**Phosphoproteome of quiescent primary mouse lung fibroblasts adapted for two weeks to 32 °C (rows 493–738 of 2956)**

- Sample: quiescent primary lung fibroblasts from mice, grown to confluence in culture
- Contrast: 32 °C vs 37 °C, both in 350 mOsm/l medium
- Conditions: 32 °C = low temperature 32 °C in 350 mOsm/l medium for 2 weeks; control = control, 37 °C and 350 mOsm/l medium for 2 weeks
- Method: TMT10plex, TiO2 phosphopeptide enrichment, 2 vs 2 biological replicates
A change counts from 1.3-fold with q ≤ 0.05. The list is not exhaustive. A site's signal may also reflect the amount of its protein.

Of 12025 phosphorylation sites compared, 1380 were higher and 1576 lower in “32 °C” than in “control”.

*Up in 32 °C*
- Dlg5 S1797, Disks large homolog 5 [E9Q9R9]; 1.9-fold, 2/2 agree
- Fam83h S904, Protein FAM83H [Q148V8]; 1.9-fold, 2/2 agree
- Plcb3 S1009, Phosphoinositide phospholipase C [P51432]; 1.9-fold, 2/2 agree
- Pdlim2 S199, PDZ and LIM domain protein 2 [Q8R1G6]; 1.8-fold, 2/2 agree
- Sirt2 T27, NAD-dependent protein deacetylase sirtuin-2 [Q8VDQ8]; 1.8-fold, 2/2 agree
- Scai S43 and/or S44, Protein SCAI [Q8C8N2]; 1.8-fold, 2/2 agree
- Jup S182, Junction plakoglobin [Q02257]; 1.8-fold, 2/2 agree
- Cavin2 S287, Caveolae-associated protein 2 [Q63918]; 1.8-fold, 2/2 agree
- Taok2 S663, Serine/threonine-protein kinase TAO2 [Q6ZQ29]; 1.8-fold, 2/2 agree
- Palmd S370 and/or S375, Palmdelphin [Q9JHU2]; 1.8-fold, 2/2 agree
- Sdf4 S93, 45 kDa calcium-binding protein [Q61112]; 1.8-fold, 2/2 agree
- Ints1 S1329, Integrator complex subunit 1 [Q6P4S8]; 1.8-fold, 2/2 agree
- Plekhh2 T540, Pleckstrin homology domain-containing family H member 2 [Q8C115]; 1.8-fold, 2/2 agree
- Synpo S672, Synaptopodin [Q8CC35]; 1.8-fold, 2/2 agree
- Syne2 S166, Nesprin-2 [Q6ZWQ0]; 1.8-fold, 2/2 agree
- Ints6 S800, Integrator complex subunit 6 [Q6PCM2]; 1.8-fold, 2/2 agree
- Cers4 S349 and/or S350, Ceramide synthase 4 [Q9D6J1]; 1.8-fold, 2/2 agree
- Fam118a S311, Protein FAM118A [Q91YN1]; 1.8-fold, 2/2 agree
- Mettl22 S120, Methyltransferase-like protein 22 [Q8R1C6]; 1.8-fold, 2/2 agree
- Sync S32, Syncoilin [Q9EPM5]; 1.8-fold, 2/2 agree
- Slc4a4 S65, Electrogenic sodium bicarbonate cotransporter 1 [O88343]; 1.8-fold, 2/2 agree
- Samd14 S256, Sterile alpha motif domain-containing protein 14 [Q8K070]; 1.8-fold, 2/2 agree
- Tsc22d4 T183, TSC22 domain family protein 4 [Q9EQN3]; 1.8-fold, 2/2 agree
- Pdlim2 S137, PDZ and LIM domain protein 2 [Q8R1G6]; 1.8-fold, 2/2 agree
- Ppfibp2 S357, Liprin-beta-2 [O35711]; 1.8-fold, 2/2 agree
- Atp6v0a2 S695, V-type proton ATPase 116 kDa subunit a 2 [P15920]; 1.8-fold, 2/2 agree
- Sh3pxd2a S812, SH3 and PX domain-containing protein 2A [O89032]; 1.8-fold, 2/2 agree
- Rps6kc1 S281, Ribosomal protein S6 kinase delta-1 [Q8BLK9]; 1.8-fold, 2/2 agree
- Sh3pxd2a S420, SH3 and PX domain-containing protein 2A [O89032]; 1.8-fold, 2/2 agree
- Pkd2 S810, Polycystin-2 [O35245]; 1.8-fold, 2/2 agree
- Sidt2 S401, SID1 transmembrane family member 2 [Q8CIF6]; 1.8-fold, 2/2 agree
- Sdf4 T192, 45 kDa calcium-binding protein [Q61112]; 1.8-fold, 2/2 agree
- Git1 S601, ARF GTPase-activating protein GIT1 [Q68FF6]; 1.8-fold, 2/2 agree
- Msh6 S274 and/or S275, DNA mismatch repair protein Msh6 [P54276]; 1.8-fold, 2/2 agree
- Pbrm1 T504, Protein polybromo-1 [Q8BSQ9]; 1.8-fold, 2/2 agree
- Gch1 S24, GTP cyclohydrolase 1 [Q05915]; 1.8-fold, 2/2 agree
- Arhgap29 S561, Rho GTPase-activating protein 29 [Q8CGF1]; 1.8-fold, 2/2 agree
- Myh10 S1956, Myosin-10 [Q61879]; 1.8-fold, 2/2 agree
- Wdfy3 S2496, WD repeat and FYVE domain-containing protein 3 [Q6VNB8]; 1.8-fold, 2/2 agree
- Rtf1 S63 and/or S65, RNA polymerase-associated protein RTF1 homolog [A2AQ19]; 1.8-fold, 2/2 agree
- Ripor1 S748, Rho family-interacting cell polarization regulator 1 [Q68FE6]; 1.8-fold, 2/2 agree
- Plekha4 S562, Pleckstrin homology domain-containing family A member 4 [Q8VC98]; 1.8-fold, 2/2 agree
- Sh3pxd2a S592, SH3 and PX domain-containing protein 2A [O89032]; 1.8-fold, 2/2 agree
- Limch1 S719, LIM and calponin homology domains-containing protein 1 [Q3UH68]; 1.8-fold, 2/2 agree
- Acin1 S657, Apoptotic chromatin condensation inducer in the nucleus [Q9JIX8]; 1.8-fold, 2/2 agree
- Ltbp4 S1557, Latent-transforming growth factor beta-binding protein 4 [E9QPS5]; 1.8-fold, 2/2 agree
- Nherf1 S294, Na(+)/H(+) exchange regulatory cofactor NHE-RF1 [P70441]; 1.8-fold, 2/2 agree
- Prkar1a S83, cAMP-dependent protein kinase type I-alpha regulatory subunit [Q9DBC7]; 1.8-fold, 2/2 agree
- Dock7 S896, Dedicator of cytokinesis protein 7 [Q8R1A4]; 1.8-fold, 2/2 agree
- Pdlim2 T138, PDZ and LIM domain protein 2 [Q8R1G6]; 1.8-fold, 2/2 agree
- Zbtb7a S537, Zinc finger and BTB domain-containing protein 7A [O88939]; 1.8-fold, 2/2 agree
- Sh3bp5l T13, SH3 domain-binding protein 5-like [Q99LH9]; 1.8-fold, 2/2 agree
- Bicc1 S833, Protein bicaudal C homolog 1 [Q99MQ1]; 1.8-fold, 2/2 agree
- Thbs1 S193, Thrombospondin-1 [P35441]; 1.8-fold, 2/2 agree
- Rb1cc1 S649, RB1-inducible coiled-coil protein 1 [Q9ESK9]; 1.8-fold, 2/2 agree
- Ncor2 T1536, Nuclear receptor corepressor 2 [Q9WU42]; 1.8-fold, 2/2 agree
- Acin1 S655, Apoptotic chromatin condensation inducer in the nucleus [Q9JIX8]; 1.8-fold, 2/2 agree
- Ncor2 S2152, Nuclear receptor corepressor 2 [Q9WU42]; 1.8-fold, 2/2 agree
- Stim2 S609, Stromal interaction molecule 2 [P83093]; 1.8-fold, 2/2 agree
- Samd4b S271, Protein Smaug homolog 2 [Q80XS6]; 1.8-fold, 2/2 agree
- Oga S364, Protein O-GlcNAcase [Q9EQQ9]; 1.8-fold, 2/2 agree
- Lig3 S244, DNA ligase [P97386]; 1.8-fold, 2/2 agree
- Zscan21 S296, Zinc finger and SCAN domain-containing protein 21 [Q07231]; 1.8-fold, 2/2 agree
- Tnks1bp1 S247, 182 kDa tankyrase-1-binding protein [P58871]; 1.8-fold, 2/2 agree
- Crb2 S1256, Protein crumbs homolog 2 [Q80YA8]; 1.8-fold, 2/2 agree
- Scarf2 S672, Scavenger receptor class F member 2 [P59222]; 1.8-fold, 2/2 agree
- Svil S227, Supervillin [Q8K4L3]; 1.8-fold, 2/2 agree
- Scfd1 S300, Sec1 family domain-containing protein 1 [Q8BRF7]; 1.8-fold, 2/2 agree
- Zbtb20 S221, Zinc finger and BTB domain-containing protein 20 [Q8K0L9]; 1.8-fold, 2/2 agree
- Pcm1 S1769, Pericentriolar material 1 protein [Q9R0L6]; 1.8-fold, 2/2 agree
- Dnajc6 S595, Auxilin [Q80TZ3]; 1.8-fold, 2/2 agree
- Q922M7 S182, Ashwin; 1.8-fold, 2/2 agree
- Dennd2a S512 and/or S514 and/or S516, DENN domain-containing protein 2A [Q8C4S8]; 1.8-fold, 2/2 agree
- Ap3d1 S632, AP-3 complex subunit delta-1 [O54774]; 1.8-fold, 2/2 agree
- Trim47 S393, Tripartite motif-containing protein 47 [Q8C0E3]; 1.8-fold, 2/2 agree
- Atp8a2 S6, Phospholipid-transporting ATPase IB [P98200]; 1.8-fold, 2/2 agree
- Arhgef12 S309, Rho guanine nucleotide exchange factor 12 [Q8R4H2]; 1.8-fold, 2/2 agree
- Nup153 S890, Nuclear pore complex protein Nup153 [E9Q3G8]; 1.8-fold, 2/2 agree
- Plekhh2 S551, Pleckstrin homology domain-containing family H member 2 [Q8C115]; 1.8-fold, 2/2 agree
- Pacsin3 S319, Protein kinase C and casein kinase II substrate protein 3 [Q99JB8]; 1.8-fold, 2/2 agree
- Usp32 S1372, Ubiquitin carboxyl-terminal hydrolase 32 [F8VPZ3]; 1.8-fold, 2/2 agree
- Dtx3 S183, Probable E3 ubiquitin-protein ligase DTX3 [Q80V91]; 1.8-fold, 2/2 agree
- Ncor2 S914, Nuclear receptor corepressor 2 [Q9WU42]; 1.8-fold, 2/2 agree
- Nfic S337, Nuclear factor 1 [P70255]; 1.8-fold, 2/2 agree
- Unc119 S39, Protein unc-119 homolog A [Q9Z2R6]; 1.8-fold, 2/2 agree
- Lsp1 T175, Lymphocyte-specific protein 1 [P19973]; 1.8-fold, 2/2 agree
- Rai14 S327, Ankycorbin [Q9EP71]; 1.8-fold, 2/2 agree
- Ndrg1 S326, Protein NDRG1 [Q62433]; 1.8-fold, 2/2 agree
- Tfeb S331, Transcription factor EB [Q9R210]; 1.8-fold, 2/2 agree
- Nherf1 S286, Na(+)/H(+) exchange regulatory cofactor NHE-RF1 [P70441]; 1.8-fold, 2/2 agree
- U2surp S67, U2 snRNP-associated SURP motif-containing protein [Q6NV83]; 1.7-fold, 2/2 agree
- Ahnak S5522, AHNAK nucleoprotein [E9Q616]; 1.7-fold, 2/2 agree
- Plekho2 T233, Pleckstrin homology domain-containing family O member 2 [Q8K124]; 1.7-fold, 2/2 agree
- Pxn S258, Paxillin [Q8VI36]; 1.7-fold, 2/2 agree
- Ahnak S5563, AHNAK nucleoprotein [E9Q616]; 1.7-fold, 2/2 agree
- Golim4 S540, Golgi integral membrane protein 4 [Q8BXA1]; 1.7-fold, 2/2 agree
- Ninl S146 and/or S155, Ninein-like protein [Q6ZQ12]; 1.7-fold, 2/2 agree
- Hnrnpul1 T210, Heterogeneous nuclear ribonucleoprotein U-like protein 1 [Q8VDM6]; 1.7-fold, 2/2 agree
- Scarf2 S606, Scavenger receptor class F member 2 [P59222]; 1.7-fold, 2/2 agree
- Sirt2 S372, NAD-dependent protein deacetylase sirtuin-2 [Q8VDQ8]; 1.7-fold, 2/2 agree
- Bola1 S81, BolA-like protein 1 [Q9D8S9]; 1.7-fold, 2/2 agree
- Cracdl S113, Capping protein inhibiting regulator of actin like [E9Q3M9]; 1.7-fold, 2/2 agree
- Fam83h S871, Protein FAM83H [Q148V8]; 1.7-fold, 2/2 agree
- Slc1a4 S507, Amino acid transporter [O35874]; 1.7-fold, 2/2 agree
- Nrbp1 T431, Nuclear receptor-binding protein [Q99J45]; 1.7-fold, 2/2 agree
- Bcr S356, Breakpoint cluster region protein [Q6PAJ1]; 1.7-fold, 2/2 agree
- Fyb S27, FYN-binding protein [A0A2I3BPY6]; 1.7-fold, 2/2 agree
- Synpo S567, Synaptopodin [Q8CC35]; 1.7-fold, 2/2 agree
- Pkd2 S827, Polycystin-2 [O35245]; 1.7-fold, 2/2 agree
- Dnajc21 S283, DnaJ homolog subfamily C member 21 [E9Q8D0]; 1.7-fold, 2/2 agree
- Afap1 S666 and/or S669, Actin filament-associated protein 1 [Q80YS6]; 1.7-fold, 2/2 agree
- Nfic S305, Nuclear factor 1 [P70255]; 1.7-fold, 2/2 agree
- Unc119 S37 and/or S41, Protein unc-119 homolog A [Q9Z2R6]; 1.7-fold, 2/2 agree
- Enthd2 S332, AP-4 complex accessory subunit tepsin [B1AXJ2]; 1.7-fold, 2/2 agree
- Slc22a4 S545, Solute carrier family 22 member 4 [Q9Z306]; 1.7-fold, 2/2 agree
- Mkl1 S605, MKL/myocardin-like protein 1 [Q3U1I6]; 1.7-fold, 2/2 agree
- Map1a S1747, Microtubule-associated protein 1A [Q9QYR6]; 1.7-fold, 2/2 agree
- Tmx4 S304, Thioredoxin-related transmembrane protein 4 [Q8C0L0]; 1.7-fold, 2/2 agree
- Pdlim2 S124, PDZ and LIM domain protein 2 [Q8R1G6]; 1.7-fold, 2/2 agree
- Sf3a3 S367, Splicing factor 3A subunit 3 [Q9D554]; 1.7-fold, 2/2 agree
- Akap13 S1892, A-kinase anchor protein 13 [E9Q394]; 1.7-fold, 2/2 agree
- Zc3h4 S1270 and/or S1276, Zinc finger CCCH domain-containing protein 4 [Q6ZPZ3]; 1.7-fold, 2/2 agree
- Fbxw9 S18, F-box/WD repeat-containing protein 9 [F8VPX2]; 1.7-fold, 2/2 agree

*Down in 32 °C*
- Bet1 S50, BET1 homolog [O35623]; 2.3-fold, 2/2 agree
- Srek1ip1 S94 and/or S97, Protein SREK1IP1 [Q4V9W2]; 2.3-fold, 2/2 agree
- Tpd52l2 S180, Tumor protein D54 [Q9CYZ2]; 2.3-fold, 2/2 agree
- Sf3b2 S290, Splicing factor 3B subunit 2 [Q3UJB0]; 2.3-fold, 2/2 agree
- Ranbp3 S277, Ran-binding protein 3 [Q9CT10]; 2.3-fold, 2/2 agree
- Homer3 S159, Homer protein homolog 3 [Q99JP6]; 2.3-fold, 2/2 agree
- Tjp1 S1500, Tight junction protein 1 [P39447]; 2.3-fold, 2/2 agree
- Sqstm1 S152, Sequestosome-1 [Q64337]; 2.3-fold, 2/2 agree
- Ddx3x S90, ATP-dependent RNA helicase DDX3X [Q62167]; 2.3-fold, 2/2 agree
- Gabpa S299 and/or S303, GA-binding protein alpha chain [Q00422]; 2.3-fold, 2/2 agree
- Smc3 S1065, Structural maintenance of chromosomes protein [Q9CW03]; 2.3-fold, 2/2 agree
- Tmpo S66, Lamina-associated polypeptide 2, isoforms alpha/zeta [Q61033]; 2.3-fold, 2/2 agree
- Gm20425 S163, Serotransferrin [E9Q035]; 2.3-fold, 2/2 agree
- Runx2 S426, Runt-related transcription factor 2 [Q08775]; 2.3-fold, 2/2 agree
- Mapk8ip3 T295, C-Jun-amino-terminal kinase-interacting protein 3 [K3W4S4]; 2.3-fold, 2/2 agree
- Serpinh1 S377, Serpin H1 [P19324]; 2.3-fold, 2/2 agree
- Chd4 S1342, Chromodomain-helicase-DNA-binding protein 4 [Q6PDQ2]; 2.3-fold, 2/2 agree
- Arcn1 S493, Coatomer subunit delta [Q5XJY5]; 2.3-fold, 2/2 agree
- Rcn1 S70, Reticulocalbin-1 [Q05186]; 2.3-fold, 2/2 agree
- Eif4b S312, Eukaryotic translation initiation factor 4B [Q8BGD9]; 2.2-fold, 2/2 agree
- Eps8l2 S242, Epidermal growth factor receptor kinase substrate 8-like protein 2 [Q99K30]; 2.2-fold, 2/2 agree
- Rfc1 S155, Replication factor C subunit 1 [P35601]; 2.2-fold, 2/2 agree
- Rai14 T249, Ankycorbin [Q9EP71]; 2.2-fold, 2/2 agree
- Tns3 S745, Tensin-3 [Q5SSZ5]; 2.2-fold, 2/2 agree
- Gga2 S418, ADP-ribosylation factor-binding protein GGA2 [Q6P5E6]; 2.2-fold, 2/2 agree
- Pdlim5 S136, PDZ and LIM domain protein 5 [Q8CI51]; 2.2-fold, 2/2 agree
- Sipa1l1 S162, Signal-induced proliferation-associated 1-like protein 1 [Q8C0T5]; 2.2-fold, 2/2 agree
- Hnrnpm S512, Heterogeneous nuclear ribonucleoprotein M [Q9D0E1]; 2.2-fold, 2/2 agree
- Cbx5 S92, Chromobox protein homolog 5 [Q61686]; 2.2-fold, 2/2 agree
- Mki67 S125 and/or S128, Proliferation marker protein Ki-67 [E9PVX6]; 2.2-fold, 2/2 agree
- Bcl9l S116, B-cell CLL/lymphoma 9-like protein [Q67FY2]; 2.2-fold, 2/2 agree
- Twistnb S318, DNA-directed RNA polymerase I subunit RPA43 [B2RT77]; 2.2-fold, 2/2 agree
- Plpp1 T279, Phospholipid phosphatase 1 [Q61469]; 2.2-fold, 2/2 agree
- Ppm1g S524, Protein phosphatase 1G [Q61074]; 2.2-fold, 2/2 agree
- Cast T467, Calpastatin [P51125]; 2.2-fold, 2/2 agree
- Fmn1 S1451, Formin-1 [Q05860]; 2.2-fold, 2/2 agree
- Slc4a4 S86, Electrogenic sodium bicarbonate cotransporter 1 [O88343]; 2.2-fold, 2/2 agree
- Ero1l S115, ERO1-like protein alpha [Q4FK57]; 2.2-fold, 2/2 agree
- Clic1 S211, Chloride intracellular channel protein 1 [Q9Z1Q5]; 2.2-fold, 2/2 agree
- Hbp1 S380, HMG box-containing protein 1 [Q8R316]; 2.2-fold, 2/2 agree
- Dennd4c S1221, DENN domain-containing protein 4C [A6H8H2]; 2.2-fold, 2/2 agree
- Srrm1 S463, Serine/arginine repetitive matrix protein 1 [Q52KI8]; 2.2-fold, 2/2 agree
- Zxdb S166, Zinc finger X-linked protein ZXDB [A2CE44]; 2.2-fold, 2/2 agree
- Zc3h14 S343, Zinc finger CCCH domain-containing protein 14 [Q8BJ05]; 2.2-fold, 2/2 agree
- Hsp90ab1 S226, Heat shock protein HSP 90-beta [P11499]; 2.2-fold, 2/2 agree
- Srrm1 S743, Serine/arginine repetitive matrix protein 1 [Q52KI8]; 2.2-fold, 2/2 agree
- Pank4 S63, 4'-phosphopantetheine phosphatase [Q80YV4]; 2.2-fold, 2/2 agree
- Stip1 S481, Stress-induced-phosphoprotein 1 [Q60864]; 2.2-fold, 2/2 agree
- Rpl34 S81, Large ribosomal subunit protein eL34 [Q9D1R9]; 2.2-fold, 2/2 agree
- Banf1 T2 and/or T3, Barrier-to-autointegration factor [O54962]; 2.2-fold, 2/2 agree
- Apba3 T546, Amyloid-beta A4 precursor protein-binding family A member 3 [O88888]; 2.2-fold, 2/2 agree
- Tmem88 S145, Transmembrane protein 88 [Q9D0N8]; 2.2-fold, 2/2 agree
- Bad S170, Bcl2-associated agonist of cell death [Q61337]; 2.2-fold, 2/2 agree
- Raph1 S850, Ras association (RalGDS/AF-6) and pleckstrin homology domains 1 [F2Z3U3]; 2.2-fold, 2/2 agree
- 9430020K01Rik S693, Junctional protein associated with coronary artery disease [B7ZN02]; 2.2-fold, 2/2 agree
- Ddx3x S82, ATP-dependent RNA helicase DDX3X [Q62167]; 2.2-fold, 2/2 agree
- Tjp2 S988, Tight junction protein ZO-2 [Q9Z0U1]; 2.2-fold, 2/2 agree
- Myo9b S1302, Unconventional myosin-IXb [Q9QY06]; 2.2-fold, 2/2 agree
- Zfp36l2 S127, mRNA decay activator protein ZFP36L2 [P23949]; 2.2-fold, 2/2 agree
- Lmna S12, Prelamin-A/C [P48678]; 2.2-fold, 2/2 agree
- Des S25, Desmin [P31001]; 2.2-fold, 2/2 agree
- Clip1 T1261, CAP-Gly domain-containing linker protein 1 [Q922J3]; 2.2-fold, 2/2 agree
- Canx S56, Calnexin [P35564]; 2.2-fold, 2/2 agree
- Flnc S2627, Filamin-C [Q8VHX6]; 2.2-fold, 2/2 agree
- Mical2 S515, [F-actin]-monooxygenase MICAL2 [Q8BML1]; 2.2-fold, 2/2 agree
- Rps5 S52, Small ribosomal subunit protein uS7 [P97461]; 2.2-fold, 2/2 agree
- Cald1 S619, Caldesmon 1 [E9QA15]; 2.2-fold, 2/2 agree
- Rai14 S300, Retinoic acid induced 14 [Q9EP71]; 2.2-fold, 2/2 agree
- Mideas S34, Mitotic deacetylase associated SANT domain protein [E9Q2I4]; 2.2-fold, 2/2 agree
- Arhgap35 S589, Rho GTPase-activating protein 35 [Q91YM2]; 2.2-fold, 2/2 agree
- Rem2 S296, GTP-binding protein REM 2 [Q8VEL9]; 2.2-fold, 2/2 agree
- Nasp T463, Nuclear autoantigenic sperm protein [Q99MD9]; 2.2-fold, 2/2 agree
- Stbd1 S137, Starch-binding domain-containing protein 1 [Q8C7E7]; 2.2-fold, 2/2 agree
- Hp1bp3 S431, Heterochromatin protein 1-binding protein 3 [Q3TEA8]; 2.1-fold, 2/2 agree
- Ppp1r13l S151, RelA-associated inhibitor [Q5I1X5]; 2.1-fold, 2/2 agree
- Spp1 S61 and/or S62, Osteopontin [P10923]; 2.1-fold, 2/2 agree
- Camk2d S319, Calcium/calmodulin-dependent protein kinase type II subunit delta [Q6PHZ2]; 2.1-fold, 2/2 agree
- Clock S845, Circadian locomoter output cycles protein kaput [O08785]; 2.1-fold, 2/2 agree
- Fn1 T2157, Fibronectin [P11276]; 2.1-fold, 2/2 agree
- Pdcd11 S1468, Protein RRP5 homolog [Q6NS46]; 2.1-fold, 2/2 agree
- Fn1 S42, Fibronectin [P11276]; 2.1-fold, 2/2 agree
- Bod1l T2890, Biorientation of chromosomes in cell division protein 1-like 1 [E9Q6J5]; 2.1-fold, 2/2 agree
- Nudc T99, Nuclear migration protein nudC [O35685]; 2.1-fold, 2/2 agree
- Tra2b S87, Transformer-2 protein homolog beta [P62996]; 2.1-fold, 2/2 agree
- Dennd4a T1197, DENN domain containing 4A [E9Q8V6]; 2.1-fold, 2/2 agree
- Arhgap1 S27, Rho GTPase-activating protein 1 [Q5FWK3]; 2.1-fold, 2/2 agree
- Srsf10 S23, Serine/arginine-rich splicing factor 10 [Q9R0U0]; 2.1-fold, 2/2 agree
- Acly S455, ATP-citrate synthase [Q91V92]; 2.1-fold, 2/2 agree
- Baiap3 Y284, BAI1-associated protein 3 [Q80TT2]; 2.1-fold, 2/2 agree
- Raph1 T190, Ras association (RalGDS/AF-6) and pleckstrin homology domains 1 [F2Z3U3]; 2.1-fold, 2/2 agree
- Myh9 S1114, Myosin-9 [Q8VDD5]; 2.1-fold, 2/2 agree
- Sipa1l1 S211, Signal-induced proliferation-associated 1-like protein 1 [Q8C0T5]; 2.1-fold, 2/2 agree
- Srrm2 S1825, Serine/arginine repetitive matrix protein 2 [Q8BTI8]; 2.1-fold, 2/2 agree
- Aldoa S272, Fructose-bisphosphate aldolase [P05064]; 2.1-fold, 2/2 agree
- Avp S159, Vasopressin-neurophysin 2-copeptin [P35455]; 2.1-fold, 2/2 agree
- Tacc2 T934, Transforming acidic coiled-coil-containing protein 2 [Q9JJG0]; 2.1-fold, 2/2 agree
- Spp1 S234, Osteopontin [P10923]; 2.1-fold, 2/2 agree
- Trim33 S1134, E3 ubiquitin-protein ligase TRIM33 [Q99PP7]; 2.1-fold, 2/2 agree
- Cfl1 T25, Cofilin-1 [P18760]; 2.1-fold, 2/2 agree
- Ctsb S216, Cathepsin B [P10605]; 2.1-fold, 2/2 agree
- Sgo2a S253, Shugoshin 2A [Q7TSY8]; 2.1-fold, 2/2 agree
- Myef2 T27, Myelin expression factor 2 [Q8C854]; 2.1-fold, 2/2 agree
- Gclm S59, Glutamate--cysteine ligase regulatory subunit [O09172]; 2.1-fold, 2/2 agree
- Bltp1 S4369, Bridge-like lipid transfer protein family member 1 [A2AAE1]; 2.1-fold, 2/2 agree
- Acin1 S561, Apoptotic chromatin condensation inducer in the nucleus [Q9JIX8]; 2.1-fold, 2/2 agree
- Sipa1l1 S288, Signal-induced proliferation-associated 1-like protein 1 [Q8C0T5]; 2.1-fold, 2/2 agree
- Arid4b T837, AT-rich interactive domain-containing protein 4B [A2CG63]; 2.1-fold, 2/2 agree
- Tmpo T74, Lamina-associated polypeptide 2, isoforms alpha/zeta [Q61033]; 2.1-fold, 2/2 agree
- Spp1 S243, Osteopontin [P10923]; 2.1-fold, 2/2 agree
- Ranbp2 S3036, E3 SUMO-protein ligase RanBP2 [Q9ERU9]; 2.1-fold, 2/2 agree
- Rapgef2 S960, Rap guanine nucleotide exchange factor 2 [Q8CHG7]; 2.1-fold, 2/2 agree
- Chdh S83, Choline dehydrogenase, mitochondrial [Q8BJ64]; 2.1-fold, 2/2 agree
- Hspb1 S90, Heat shock protein beta-1 [P14602]; 2.1-fold, 2/2 agree
- Fyn S21, Non-specific protein-tyrosine kinase [P39688]; 2.1-fold, 2/2 agree
- Trrap S749, Transformation/transcription domain-associated protein [Q80YV3]; 2.1-fold, 2/2 agree
- Myh9 S1435, Myosin-9 [Q8VDD5]; 2.1-fold, 2/2 agree
- Srrm2 T1390 and/or S1392, Serine/arginine repetitive matrix protein 2 [Q8BTI8]; 2.1-fold, 2/2 agree
- Raph1 S611, Ras association (RalGDS/AF-6) and pleckstrin homology domains 1 [F2Z3U3]; 2.1-fold, 2/2 agree
- Tuba1b S48, Tubulin alpha-1B chain [P05213]; 2.1-fold, 2/2 agree
- Tbc1d1 S521, TBC1 domain family member 1 [Q60949]; 2.1-fold, 2/2 agree
- Rps5 S142, Small ribosomal subunit protein uS7 [P97461]; 2.1-fold, 2/2 agree
- Arfgap2 S239, ADP-ribosylation factor GTPase-activating protein 2 [Q99K28]; 2.1-fold, 2/2 agree
- Pls3 S543, Plastin-3 [Q99K51]; 2.1-fold, 2/2 agree